A0A4X1UFJ9, Glycerol-3-phosphate dehydrogenase in Sus scrofa

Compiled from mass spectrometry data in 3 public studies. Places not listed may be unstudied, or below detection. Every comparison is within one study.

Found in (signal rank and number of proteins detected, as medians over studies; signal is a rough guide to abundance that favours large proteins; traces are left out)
heart | rank 320 of 1400 (1 study)
small intestine submucosa | rank 460 of 1300 (1 study)
vocal fold | rank 590 of 1600 (1 study)
pituitary gland | rank 1300 of 6400 (1 study)